ERO1-like protein alpha (ERO1A), Sus scrofa

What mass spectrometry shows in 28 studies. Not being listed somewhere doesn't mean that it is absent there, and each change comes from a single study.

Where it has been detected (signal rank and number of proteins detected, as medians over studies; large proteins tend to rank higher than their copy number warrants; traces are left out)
anterior pituitary cells; no. 530 of 6400 (1 study)
pancreatic ductal organoids; no. 640 of 8300 (1 study)
glomerulus; no. 300 of 1400 (1 study)
pituitary gland; no. 690 of 6400 (1 study)
adenohypophysis; no. 550 of 2600 (1 study)
lung; no. 890 of 4200 (2 studies, 670 to 1100)
peripheral blood mononuclear cells; no. 830 of 2800 (1 study)
endometrium; no. 1200 of 5100 (1 study)
kidney; no. 960 of 3300 (1 study)
artery; no. 760 of 2100 (1 study)
lung lower lobe; no. 1000 of 3200 (1 study)
caudate nucleus; no. 1300 of 5100 (1 study)
lung upper lobe; no. 1000 of 2900 (1 study)
liver; no. 1400 of 5600 (1 study)
stomach fundus; no. 930 of 2400 (1 study)
jejunum; no. 1100 of 3500 (1 study)
left atrium; no. 1400 of 5200 (1 study)
IPEC-J2 cells; no. 890 of 2000 (1 study)
IPEC-J2 cells (Sus scrofa with Salmonella enterica); no. 910 of 2100 (1 study)
lung; no. 1400 of 4600 (1 study)
heart left ventricle; no. 1300 of 3500 (1 study)
muscle satellite cells; no. 1100 of 2700 (1 study)
cerebral cortex; no. 1500 of 4600 (1 study)
cecum; no. 1300 of 3500 (1 study)
fermented sausage (Sus scrofa with Lactococcus lactis); no. 990 of 1900 (1 study)
right atrium; no. 1600 of 5200 (1 study)
airway leukocytes; no. 1100 of 2400 (1 study)
pancreas; no. 1900 of 6500 (2 studies, 1500 to 2200)
breast; no. 1100 of 2200 (1 study)
right ventricle; no. 1700 of 5000 (1 study)
vocal fold; no. 960 of 1600 (1 study)
duodenum; no. 1500 of 3500 (1 study)
left ventricle; no. 1800 of 5000 (1 study)
longissimus dorsi muscle; no. 1900 of 5100 (1 study)
stomach pylorus; no. 1500 of 3000 (1 study)
ileum; no. 1700 of 3300 (1 study)
granulosa cells; no. 1900 of 3700 (2 studies, 1900 to 2000)
distal colon; no. 1800 of 3200 (1 study)
skeletal muscle; no. 2100 of 3000 (1 study)
proximal colon; no. 2400 of 3500 (1 study)